== Polar metabolites in melanized versus red-eye pupae of Megachile rotundata ==

Pupae of the alfalfa leafcutting bee were allowed to develop at 29 °C and were collected either at the red-eye stage, with pigmented eyes, or later at the melanized stage, when the cuticle darkens before adult emergence. Cuticle darkening relies on tyrosine being converted through DOPA to dopamine, which serves as a precursor of melanin and of the cross-linking agents that harden the cuticle. Whole bodies were extracted, and the polar phase was derivatized and measured by gas chromatography–mass spectrometry, with identifications made tentatively from a spectral library.

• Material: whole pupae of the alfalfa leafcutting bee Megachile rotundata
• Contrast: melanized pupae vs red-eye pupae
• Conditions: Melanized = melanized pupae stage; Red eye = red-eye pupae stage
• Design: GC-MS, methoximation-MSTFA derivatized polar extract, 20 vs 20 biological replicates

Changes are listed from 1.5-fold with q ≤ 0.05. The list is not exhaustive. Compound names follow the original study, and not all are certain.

Of 198 compounds tested, 32 were higher and 32 lower in “Melanized” than in “Red eye”.

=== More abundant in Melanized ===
• Serotonin  52x, 20/20 agree
• N-Acetylgalactosamine  15x, 20/20 agree
• Xylonic acid  5.8x, 20/20 agree
• Hexaric acid  5.1x, 20/20 agree
• DOPA  3.6x, 20/20 agree
• GABA  3.4x, 20/20 agree
• Methionine sulfoxide  3.3x, 20/20 agree
• Iminodiacetic acid  3x, 20/20 agree
• beta-Alanine  3x, 20/20 agree
• 3-Hydroxy-3-methylglutaric acid  2.9x, 20/20 agree
• Sucrose  2.9x, 19/20 agree
• Putrescine  2.9x, 20/20 agree
• MG 18:1  2.8x, 20/20 agree
• Isoleucine  2.7x, 20/20 agree
• Dopamine  2.4x, 20/20 agree
• Iditol  2.4x, 20/20 agree
• Histamine  2.3x, 19/20 agree
• 5-Oxoproline  2.3x, 20/20 agree
• Homocysteine  2.2x, 17/20 agree
• Phenylalanine  2.1x, 20/20 agree
• Hexose 6-phosphate  2.1x, 20/20 agree
• 7-Methylguanine  2x, 20/20 agree
• Tyrosine  2x, 20/20 agree
• 3-Methylglutaric acid  2x, 18/20 agree
• 3-Aminoisobutyric acid  1.9x, 20/20 agree
• 1-Methylhistamine  1.7x, 16/20 agree
• Alanine  1.7x, 20/20 agree
• 1-Aminocyclopropane-1-carboxylic acid  1.6x, 16/20 agree
• Fructose 6-phosphate  1.6x, 20/20 agree
• Serine  1.5x, 20/20 agree
• N-Acetylhexosamine  1.5x, 20/20 agree
• Adenosine  1.5x, 20/20 agree

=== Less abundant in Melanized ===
• 3'-AMP  58x, 20/20 agree
• Cystine  14x, 20/20 agree
• Sarcosine  4.2x, 19/20 agree
• Ribitol  3.8x, 18/20 agree
• Xanthosine  3.7x, 19/20 agree
• Xanthine  3.5x, 20/20 agree
• Hypotaurine  2.9x, 17/20 agree
• Hydroxyproline  2.8x, 19/20 agree
• Glucose 6-phosphate  2.8x, 20/20 agree
• Glucosaminic acid  2.8x, 18/20 agree
• Deoxyinosine  2.7x, 18/20 agree
• Gly-Gly  2.7x, 20/20 agree
• Phosphoethanolamine  2.5x, 20/20 agree
• Galactinol  2.4x, 20/20 agree
• Maltotriitol  2.3x, 16/20 agree
• UDP  2.2x, 20/20 agree
• Allose  2.2x, 17/20 agree
• Histidine  2x, 20/20 agree
• Tartaric acid  2x, 20/20 agree
• Melezitose  2x, 18/20 agree
• N-Acetylputrescine  1.8x, 20/20 agree
• Cadaverine  1.8x, 20/20 agree
• Erythritol  1.7x, 18/20 agree
• Hexose  1.7x, 17/20 agree
• 3-Aminopropionitrile  1.7x, 17/20 agree
• Ethanolamine  1.6x, 20/20 agree
• Galactose  1.6x, 20/20 agree
• Melibiose  1.6x, 19/20 agree
• 1-Methylgalactose  1.6x, 16/20 agree
• Nonanoic acid  1.5x, 19/20 agree
• Urea  1.5x, 19/20 agree
• Glutamine  1.5x, 20/20 agree

Melanized pupae have more tyrosine, phenylalanine, DOPA, dopamine and beta-alanine, which fits active cuticle tanning. Serotonin shows the largest rise of all. 3'-AMP and cystine drop sharply, and several purines, including xanthine and xanthosine, are also lower.